Title: Vps20 (Vacuolar protein sorting 20, isoform A), Drosophila melanogaster [Q9W236]

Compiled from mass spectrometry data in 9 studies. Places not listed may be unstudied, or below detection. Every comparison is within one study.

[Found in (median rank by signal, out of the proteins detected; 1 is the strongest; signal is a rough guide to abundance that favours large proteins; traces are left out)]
larva; rank 1200 of 5000 (1 study)
prepupa; rank 1500 of 6900 (1 study)
S2R+ cells; rank 1500 of 4200 (1 study)
head; rank 2300 of 5800 (2 studies, 1800 to 2800)
midgut; rank 1600 of 2400 (1 study)
testis; rank 2700 of 5700 (1 study)

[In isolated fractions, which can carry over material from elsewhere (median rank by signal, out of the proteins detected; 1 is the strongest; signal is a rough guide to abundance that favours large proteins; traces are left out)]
S2 cells, lipid droplets; rank 720 of 4100 (1 study)

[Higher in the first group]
Drosophila S2R+ cells | Fl(2)d knockdown vs lacZ control knockdown | 1.5-fold (n=4)

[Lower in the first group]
dissected guts of adult female Drosophila melanogaster | P. entomophila infection (16 h) vs uninfected | 1.8-fold (n=5)

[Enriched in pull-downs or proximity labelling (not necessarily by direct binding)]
streptavidin pull-downs of biotinylated proteins from flies with pan-neuronal expression of TurboID-Rab2 | active TurboID-Rab2 Q65L vs inactive TurboID-Rab2 S20N | 4.6-fold (n=4)